## PLOD2, PLOD2 protein, Bos taurus

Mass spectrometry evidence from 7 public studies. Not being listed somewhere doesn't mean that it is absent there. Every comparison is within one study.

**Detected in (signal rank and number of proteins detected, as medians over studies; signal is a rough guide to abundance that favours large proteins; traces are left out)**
• granulosa cells; no. 53 of 4100 (1 study)
• cumulus cells; no. 130 of 2100 (1 study)
• endometrial epithelial cells; no. 340 of 1700 (1 study)
• corpus luteum; no. 350 of 1700 (1 study)
• myoblasts; no. 610 of 4800 (1 study)
• testis; no. 1200 of 4400 (1 study)

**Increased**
• culture medium of knee articular cartilage explants from 1-2-week-old calves; mechanical injury vs uninjured: 1.8x (n=3)

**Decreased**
• corpus luteum of German Fleckvieh dairy cows; estrous cycle day 8-12 vs day 5-7: 2.2x (n=8)